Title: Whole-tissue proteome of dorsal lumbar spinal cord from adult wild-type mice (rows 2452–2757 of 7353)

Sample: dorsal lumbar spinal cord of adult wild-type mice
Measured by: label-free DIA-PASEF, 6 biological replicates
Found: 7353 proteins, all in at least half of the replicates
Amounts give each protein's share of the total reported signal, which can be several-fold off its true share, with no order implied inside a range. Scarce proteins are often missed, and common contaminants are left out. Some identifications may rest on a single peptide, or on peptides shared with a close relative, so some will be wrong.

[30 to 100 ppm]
Symbol	Protein
Aarsd1	Alanyl-tRNA editing protein Aarsd1
Abcd3	ATP-binding cassette sub-family D member 3
Abcg2	Broad substrate specificity ATP-binding cassette transporter ABCG2
Acaca	Acetyl-CoA carboxylase 1
Adcy9	Adenylate cyclase type 9
Adgrl3	Adhesion G protein-coupled receptor L3
Afdn	Afadin
Agap1	Arf-GAP with GTPase, ANK repeat and PH domain-containing protein 1
Ahsg	Alpha-2-HS-glycoprotein
Aifm3	Apoptosis-inducing factor 3
Ak2	Adenylate kinase 2, mitochondrial
Akap2	
Aldh1l2	Mitochondrial 10-formyltetrahydrofolate dehydrogenase
Aldh3b1	Aldehyde dehydrogenase family 3 member B1
Ampd3	AMP deaminase 3
Aplp1	Amyloid beta precursor like protein 1
Arhgap35	Rho GTPase-activating protein 35
Arhgap39	Rho GTPase-activating protein 39
Armc6	Armadillo repeat-containing protein 6
Asap1	Arf-GAP with SH3 domain, ANK repeat and PH domain-containing protein 1
Asns	Asparagine synthetase [glutamine-hydrolyzing]
Asph	Aspartyl/asparaginyl beta-hydroxylase
Aspscr1	Tether containing UBX domain for GLUT4
Atg2b	Autophagy-related protein 2 homolog B
Avl9	Late secretory pathway protein AVL9 homolog
B2m	Beta-2-microglobulin
Bag6	Large proline-rich protein BAG6
Bax	Apoptosis regulator BAX
Bcap29	B-cell receptor-associated protein 29
Bckdha	2-oxoisovalerate dehydrogenase subunit alpha, mitochondrial
Bcl2l1	Bcl-2-like protein 1
Bclaf1	Bcl-2-associated transcription factor 1
Bmp2k	BMP-2-inducible protein kinase
Brsk1	Serine/threonine-protein kinase BRSK1
Bub3	Mitotic checkpoint protein BUB3
Bzw1	eIF5-mimic protein 2
C1qc	Complement C1q subcomponent subunit C
Cacna2d3	Voltage-dependent calcium channel subunit alpha-2/delta-3
Capn5	Calpain-5
Carm1	Histone-arginine methyltransferase CARM1
Cbl	E3 ubiquitin-protein ligase CBL
Cbln4	Cerebellin-4
Ccdc124	Coiled-coil domain-containing protein 124
Cdk18	Cyclin-dependent kinase 18
Cers2	Ceramide synthase 2
Cfap54	Cilia- and flagella-associated protein 54
Chmp2b	Charged multivesicular body protein 2b
Cirbp	Cold-inducible RNA-binding protein
Clpb	Mitochondrial disaggregase
Cluh	Clustered mitochondria protein homolog
Cmtm4	CKLF-like MARVEL transmembrane domain-containing protein 4
Col4a1	Collagen alpha-1(IV) chain
Copg2	Coatomer subunit gamma-2
Copz1	Coatomer subunit zeta-1
Coq3	Ubiquinone biosynthesis O-methyltransferase, mitochondrial
Cox20	Cytochrome c oxidase assembly protein COX20, mitochondrial
Cpox	Oxygen-dependent coproporphyrinogen-III oxidase, mitochondrial
Crbn	Protein cereblon
Creld1	Protein disulfide isomerase Creld1
Csk	Tyrosine-protein kinase CSK
Ctnna3	Catenin alpha-3
Ctnnbl1	Beta-catenin-like protein 1
Ctnnd1	Catenin delta-1
Daam1/Daam2	Disheveled-associated activator of morphogenesis 1
Dcn	Decorin
Dctn6	Dynactin subunit 6
Dcun1d1	DCN1-like protein 1
Dcun1d3	DCN1-like protein 3
Ddi2	Protein DDI1 homolog 2
Dhodh	Dihydroorotate dehydrogenase (quinone), mitochondrial
Dmd	Dystrophin
Dnaja4	DnaJ homolog subfamily A member 4
Dnajb11	DnaJ homolog subfamily B member 11
Dnajb6	DnaJ homolog subfamily B member 6
Drp2	Dystrophin-related protein 2
Dynlt1	Dynein light chain Tctex-type 1
Dynlt3	Dynein light chain Tctex-type 3
Dyrk1a	Dual specificity tyrosine-phosphorylation-regulated kinase 1A
Ecsit	Evolutionarily conserved signaling intermediate in Toll pathway, mitochondrial
Eea1	Early endosome antigen 1
Efr3b	Protein EFR3 homolog B
Eif3j1	Eukaryotic translation initiation factor 3 subunit J-A
Elavl4	ELAV-like protein 4
Erc2	ERC protein 2
Erh	Enhancer of rudimentary homolog
Etf1	Eukaryotic peptide chain release factor subunit 1
Exoc1	Exocyst complex component 1
Exoc3	Exocyst complex component 3
Fam98b	Protein FAM98B
Fdxr	NADPH:adrenodoxin oxidoreductase, mitochondrial
Fga	Fibrinogen alpha chain
Fhit	Bis(5'-adenosyl)-triphosphatase
Fmod	Fibromodulin
Folh1	Glutamate carboxypeptidase 2
Fxr1	RNA-binding protein FXR1
Fxyd2	Sodium/potassium-transporting ATPase subunit gamma
Fxyd6	FXYD domain-containing ion transport regulator 6
Gabbr1	Gamma-aminobutyric acid type B receptor subunit 1
Galk1	Galactokinase
Galm	Galactose mutarotase
Gamt	Guanidinoacetate N-methyltransferase
Gapvd1	GTPase-activating protein and VPS9 domain-containing protein 1
Gatm	Glycine amidinotransferase, mitochondrial
Gba2	Non-lysosomal glucosylceramidase
Gbe1	1,4-alpha-glucan-branching enzyme
Gcn1	Stalled ribosome sensor GCN1
Gde1	Glycerophosphodiester phosphodiesterase 1
Gfer	FAD-linked sulfhydryl oxidase ALR
Ggps1	Geranylgeranyl pyrophosphate synthase
Gjb1	Gap junction beta-1 protein
Gmppb	Mannose-1-phosphate guanylyltransferase catalytic subunit beta
Gpc1	Glypican-1
Gria4	Glutamate receptor 4
Gstm4	Glutathione S-transferase Mu 4
Gtf3c5	General transcription factor 3C polypeptide 5
Habp4	Intracellular hyaluronan-binding protein 4
Hcn1	Potassium/sodium hyperpolarization-activated cyclic nucleotide-gated channel 1
Hdac11	Histone deacetylase 11
Hdhd3	Haloacid dehalogenase-like hydrolase domain-containing protein 3
Hexa	Beta-hexosaminidase subunit alpha
Hlcs	Biotin--protein ligase
Hmgcl	Hydroxymethylglutaryl-CoA lyase, mitochondrial
Iars1	Isoleucine--tRNA ligase, cytoplasmic
Igh-3	
Ighg1	
Ilk	Scaffold protein ILK
Ipo9	Importin-9
Iqsec3	IQ motif and SEC7 domain-containing protein 3
Irgq	Immunity-related GTPase family Q protein
Itpr2	Inositol 1,4,5-trisphosphate-gated calcium channel ITPR2
Josd2	Josephin-2
Jup	Junction plakoglobin
Kndc1	Kinase non-catalytic C-lobe domain-containing protein 1
Kpna1/Kpna6	Importin subunit alpha-5
Lama5	Laminin subunit alpha-5
Lamtor1	Ragulator complex protein LAMTOR1
Lima1	LIM domain and actin-binding protein 1
Lin7b	Protein lin-7 homolog B
Lman1	Protein ERGIC-53
Lnpk	Endoplasmic reticulum junction formation protein lunapark
Lrpap1	Alpha-2-macroglobulin receptor-associated protein
Lsm4	U6 snRNA-associated Sm-like protein LSm4
Lsm8	U6 snRNA-associated Sm-like protein LSm8
Luc7l/Luc7l2	Putative RNA-binding protein Luc7-like 1
Manf	Mesencephalic astrocyte-derived neurotrophic factor
Map2k2	Dual specificity mitogen-activated protein kinase kinase 2
Mapk9	Mitogen-activated protein kinase 9
Mars1	Methionine--tRNA ligase, cytoplasmic
Mbnl1	Muscleblind-like protein 1
Mboat7	Membrane-bound acylglycerophosphatidylinositol O-acyltransferase MBOAT7
Mcat	Malonyl-CoA-acyl carrier protein transacylase, mitochondrial
Mfap1a/Mfap1b	Microfibrillar-associated protein 1A
Mgst1	Microsomal glutathione S-transferase 1
Micu1	Calcium uptake protein 1, mitochondrial
Mob2	MOB kinase activator 2
Mpdu1	Mannose-P-dolichol utilization defect 1 protein
Mrs2	Magnesium transporter MRS2 homolog, mitochondrial
mt-Co3	Cytochrome c oxidase subunit 3
Mtcl1	Microtubule cross-linking factor 1
Mtmr2	Phosphatidylinositol-3,5-bisphosphate 3-phosphatase MTMR2
Mtmr9	Myotubularin-related protein 9
Mug1	Murinoglobulin-1
Mvd	Diphosphomevalonate decarboxylase
Myh1/Myh4/Myh8	Myosin-1
Myh4	Myosin-4
Myl1	Myosin light chain 1/3, skeletal muscle isoform
Myo1e	Unconventional myosin-Ie
Naa50	N-alpha-acetyltransferase 50
Nat8l	N-acetylaspartate synthetase
Nav1	Neuron navigator 1
Nck1	SH2/SH3 adapter protein Nck1
Necab2	N-terminal EF-hand calcium-binding protein 2
Nedd4	E3 ubiquitin-protein ligase NEDD4
Nedd4l	E3 ubiquitin-protein ligase NEDD4-like
Nid2	Nidogen-2
Nipsnap3b	Protein NipSnap homolog 3B
Nisch	Nischarin
Nlgn4l	Neuroligin 4-like
Nop58	Nucleolar protein 58
Nploc4	Nuclear protein localization protein 4 homolog
Nrn1	Neuritin
Numb	Protein numb homolog
Numbl	Numb-like protein
Ocrl	Inositol polyphosphate 5-phosphatase OCRL
Opalin	Opalin
Ophn1	Oligophrenin-1
Oxsm	3-oxoacyl-[acyl-carrier-protein] synthase, mitochondrial
Panx2	Pannexin-2
Pcbp4	Poly(rC)-binding protein 4
Pclo	Protein piccolo
Pcyox1l	Prenylcysteine oxidase 1-like
Pde4a/Pde4d	3',5'-cyclic-AMP phosphodiesterase 4A
Pde8a	High affinity cAMP-specific and IBMX-insensitive 3',5'-cyclic phosphodiesterase 8A
Pdxdc1	Pyridoxal-dependent decarboxylase domain-containing protein 1
Pfas	Phosphoribosylformylglycinamidine synthase
Pip4k2c	Phosphatidylinositol 5-phosphate 4-kinase type-2 gamma
Pkp4	Plakophilin-4
Plcl2	Inactive phospholipase C-like protein 2
Pmpca	Mitochondrial-processing peptidase subunit alpha
Pomgnt2	Protein O-linked-mannose beta-1,4-N-acetylglucosaminyltransferase 2
Ppp1r13b	Apoptosis-stimulating of p53 protein 1
Ppp1r2	Protein phosphatase inhibitor 2
Ppp2cb	Serine/threonine-protein phosphatase 2A catalytic subunit beta isoform
Ppp2r5b	Serine/threonine-protein phosphatase 2A 56 kDa regulatory subunit beta isoform
Ppp6c	Serine/threonine-protein phosphatase 6 catalytic subunit
Prelp	Prolargin
Prex1	Phosphatidylinositol 3,4,5-trisphosphate-dependent Rac exchanger 1 protein
Prkaa1	5'-AMP-activated protein kinase catalytic subunit alpha-1
Prkag1	5'-AMP-activated protein kinase subunit gamma-1
Prmt1	Protein arginine N-methyltransferase 1
Prpf8	Pre-mRNA-processing-splicing factor 8
Psme1	Proteasome activator complex subunit 1
Psph	Phosphoserine phosphatase
Ptbp1/Ptbp3	Polypyrimidine tract-binding protein 1
Ptges2	Prostaglandin E synthase 2
Rab33a/Rab33b	Ras-related protein Rab-33A
Rabgap1	Rab GTPase-activating protein 1
Rabif	Guanine nucleotide exchange factor MSS4
Rbm14	RNA-binding protein 14
Rcc1	Regulator of chromosome condensation
Rdh11	Retinol dehydrogenase 11
Rdh14	Retinol dehydrogenase 14
Reep1	Receptor expression-enhancing protein 1
Relch	RAB11-binding protein RELCH
Rftn2	Raftlin-2
Rgs6	Regulator of G-protein signaling 6
Robo1	Roundabout homolog 1
Rpap3	RNA polymerase II-associated protein 3
Rufy2	RUN and FYVE domain-containing protein 2
S1pr1	Sphingosine 1-phosphate receptor 1
Sarnp	SAP domain-containing ribonucleoprotein
Scrg1	Scrapie-responsive protein 1
Sdcbp	Syntenin-1
Sdhc	Succinate dehydrogenase cytochrome b560 subunit, mitochondrial
Sec13	Protein SEC13 homolog
Selenoo	Protein adenylyltransferase SelO, mitochondrial
Sema7a	Semaphorin-7A
Septin10	Septin-10
Serpina1d	Alpha-1-antitrypsin 1-4
Serpinh1	Serpin H1
Sf3a1	Splicing factor 3A subunit 1
Sgtb	Small glutamine-rich tetratricopeptide repeat-containing protein beta
Slc14a1	Urea transporter 1
Slc25a13	Electrogenic aspartate/glutamate antiporter SLC25A13, mitochondrial
Slc25a33/Slc25a36	Solute carrier family 25 member 33
Slc25a46	Mitochondrial outer membrane protein SLC25A46
Slc25a51	Mitochondrial nicotinamide adenine dinucleotide transporter SLC25A51
Smarce1	SWI/SNF-related matrix-associated actin-dependent regulator of chromatin subfamily E member 1
Sms	Spermine synthase
Smurf1	E3 ubiquitin-protein ligase SMURF1
Snf8	Vacuolar-sorting protein SNF8
Snrpa1	U2 small nuclear ribonucleoprotein A'
Snx30	Sorting nexin-30
Sort1	Sortilin
Sparc	SPARC
Spast	Spastin
Spcs2	Signal peptidase complex subunit 2
Srp14	Signal recognition particle 14 kDa protein
Stat3	Signal transducer and activator of transcription 3
Stmn3	Stathmin-3
Strn	Striatin
Stt3a	Dolichyl-diphosphooligosaccharide--protein glycosyltransferase subunit STT3A
Stub1	E3 ubiquitin-protein ligase CHIP
Stx6	Syntaxin-6
Stxbp5l	Syntaxin-binding protein 5-like
Supt5h	Transcription elongation factor SPT5
Surf1	Surfeit locus protein 1
Svip	Small VCP/p97-interacting protein
Syap1	Synapse-associated protein 1
Synm	Synemin
Syt3	Synaptotagmin-3
Tanc2	Protein TANC2
Tenm1/Tenm4	Teneurin-1
Tfrc	Transferrin receptor protein 1
Tial1	Nucleolysin TIAR
Timm8a1	Mitochondrial import inner membrane translocase subunit Tim8 A
Tinagl1	Tubulointerstitial nephritis antigen-like
Tmem205	Transmembrane protein 205
Tmem43	Transmembrane protein 43
Top1	DNA topoisomerase 1
Trappc2l	Trafficking protein particle complex subunit 2-like protein
Trappc6b	Trafficking protein particle complex subunit 6B
Trim32	E3 ubiquitin-protein ligase TRIM32
Trmt112	Multifunctional methyltransferase subunit TRM112-like protein
Trp53i11	Tumor protein p53-inducible protein 11
Ttc1	Tetratricopeptide repeat protein 1
Ttll12	Tubulin--tyrosine ligase-like protein 12
Txndc5	Thioredoxin domain-containing protein 5
Ube3a	Ubiquitin-protein ligase E3A
Ubtf	Nucleolar transcription factor 1
Umps	Uridine 5'-monophosphate synthase
Usp7	Ubiquitin carboxyl-terminal hydrolase 7
Vipas39	Spermatogenesis-defective protein 39 homolog
Vma21	Vacuolar ATPase assembly integral membrane protein Vma21
Vps28	Vacuolar protein sorting-associated protein 28 homolog
Vps45	Vacuolar protein sorting-associated protein 45
Vps4a	Vacuolar protein sorting-associated protein 4A
Vps4b	Vacuolar protein sorting-associated protein 4B
Vps51	Vacuolar protein sorting-associated protein 51 homolog
Wasf1	Actin-binding protein WASF1
Wdr13	WD repeat-containing protein 13
Wdr45	WD repeat domain phosphoinositide-interacting protein 4
Wdr54	WD repeat-containing protein 54
Xpnpep1	Xaa-Pro aminopeptidase 1
Xpo7	Exportin-7
Yme1l1	ATP-dependent zinc metalloprotease YME1L1